Transmembrane 9 superfamily member 2 (Tm9sf2) in Rattus norvegicus [Q66HG5]

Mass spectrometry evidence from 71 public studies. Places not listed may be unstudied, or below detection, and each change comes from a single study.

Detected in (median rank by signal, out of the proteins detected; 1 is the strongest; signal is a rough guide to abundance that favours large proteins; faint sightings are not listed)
* submandibular gland  no. 250 of 4700 (1 study)
* prostate  no. 360 of 3900 (1 study)
* biotube graft  no. 290 of 1600 (1 study)
* spermatocytes  no. 510 of 4300 (1 study)
* spermatids  no. 560 of 4200 (1 study)
* colon  no. 450 of 1800 (1 study)
* INS-1E cells  no. 1200 of 10000 (1 study)
* atrial cardiomyocytes  no. 780 of 4400 (1 study)
* bone marrow mesenchymal stromal cells  no. 1200 of 7300 (1 study)
* astrocytes  no. 890 of 3700 (1 study)
* Sertoli cells  no. 980 of 4400 (1 study)
* cardiomyocyte-neuron co-culture  no. 750 of 2500 (1 study)
* cultured neuronal cells  no. 1200 of 6300 (1 study)
* glomerulus  no. 1200 of 6200 (1 study)
* PC12 cells  no. 950 of 3600 (1 study)
* NR8383 cells  no. 1100 of 3700 (2 studies, 660 to 1500)
* NR8383 macrophages  no. 660 of 1300 (1 study)
* C6 cells  no. 710 of 1300 (1 study)
* lung  no. 1400 of 5100 (3 studies, 1200 to 3100)
* primary hepatocytes  no. 950 of 2200 (1 study)
* testis  no. 1200 of 3000 (4 studies, 920 to 2800)
* kidney  no. 1500 of 5100 (5 studies, 1300 to 3200)
* blood  no. 830 of 1400 (1 study)
* left atrium  no. 1800 of 5600 (1 study)
* right atrium  no. 1800 of 5700 (1 study)
* liver  no. 1400 of 3500 (10 studies, middle half 1200 to 1600)
* cortical neurons  no. 1400 of 3300 (2 studies, 660 to 2200)
* thymus  no. 1600 of 3800 (1 study)
* cardiomyocytes  no. 1600 of 4000 (3 studies, 1600 to 2400)
* neurointermediate lobe of pituitary  no. 2200 of 7400 (2 studies, 1400 to 3000)
* cardiac fibroblasts  no. 1400 of 2800 (1 study)
* kidney tubules  no. 2000 of 5900 (1 study)
* INS-1 832/13 cells  no. 1500 of 3200 (1 study)
* right ventricle  no. 2100 of 5300 (1 study)
* primitive heart tube  no. 2500 of 7100 (1 study)
* left ventricle  no. 2200 of 5400 (1 study)
* INS-1 cells  no. 2100 of 4600 (1 study)
* medial amygdala  no. 2100 of 4500 (1 study)
* heart  no. 2200 of 4600 (3 studies, 2200 to 3100)
* brain  no. 1800 of 3200 (5 studies, 1300 to 3600)
* trigeminal ganglion  no. 2300 of 4800 (1 study)
* heart left ventricle  no. 1800 of 2800 (1 study)
* lateral septum  no. 2100 of 3800 (1 study)
* heart primordium  no. 2900 of 7200 (1 study)
* hippocampus  no. 2400 of 4800 (5 studies, 1900 to 2600)
* spinal cord  no. 2600 of 5500 (4 studies, 1800 to 4700)
* frontal cortex  no. 2900 of 5800 (2 studies, 2500 to 3400)
* R28 cells  no. 2500 of 4200 (1 study)
* nucleus accumbens  no. 3000 of 5900 (2 studies, 2100 to 3800)
* cerebellum molecular layer  no. 3600 of 5100 (1 study)

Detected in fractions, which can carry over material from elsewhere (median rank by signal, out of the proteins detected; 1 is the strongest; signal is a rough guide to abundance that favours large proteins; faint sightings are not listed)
* L6 myoblasts, membranes  no. 220 of 6200 (1 study)
* INS-1E cells, membranes  no. 420 of 9300 (1 study)
* liver, microsomes  no. 410 of 5400 (1 study)
* INS-1E cells, nucleus  no. 2000 of 9300 (1 study)
* frontal cortex, synaptosomes  no. 1900 of 6700 (1 study)

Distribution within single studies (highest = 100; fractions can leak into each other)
* testis 100, liver 38, lung 35, kidney 34, down to spleen 11
* fractions of INS-1E cells: membranes 100, whole 32, nucleus 17, cytoplasm 2

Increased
* hearts of young Sprague-Dawley rats, males and females pooled | doxorubicin vs saline | 2.7x (n=6)
* liver of adult female Wistar rats | pregnancy (day 18 of gestation) vs non-pregnant | 1.5x (n=7)

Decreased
* membrane-enriched fraction of rat L6 myoblast cell line differentiated into myotubes | 3 days of differentiation vs undifferentiated myoblasts | 1.8x (n=3)
* membrane-enriched fraction of rat L6 myoblast cell line differentiated into myotubes | 7-day myotubes vs undifferentiated myoblasts | 2.6x (n=3)

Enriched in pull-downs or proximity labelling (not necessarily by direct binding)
* streptavidin pull-downs of pacSph-labelled sphingolipid-protein complexes from Sgpl1-knockout rat Ins1E cells | UV crosslinking vs no UV, after pacSph labelling | 3.3x (n=4, technical repeats)

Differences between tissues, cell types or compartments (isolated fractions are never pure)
* Rattus norvegicus INS-1E cells | cytoplasm vs total lysate | 16x lower (n=3)
* Rattus norvegicus INS-1E cells | membrane fraction vs total lysate | 2.5x higher (n=3)
* Rattus norvegicus INS-1E cells | nucleus vs total lysate | 1.9x lower (n=3)
* Rattus norvegicus | testis vs liver | 1.7x higher (n=3)